## NCU00105, 60S ribosome subunit biogenesis protein NIP7 in Neurospora crassa

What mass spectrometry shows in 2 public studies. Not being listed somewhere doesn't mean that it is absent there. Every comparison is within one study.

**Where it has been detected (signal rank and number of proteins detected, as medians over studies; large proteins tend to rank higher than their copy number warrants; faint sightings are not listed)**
cultured cells [rank 1400 of 2800 (1 study)]
conidia [rank 1700 of 3600 (1 study)]
mycelium [rank 2400 of 3600 (1 study)]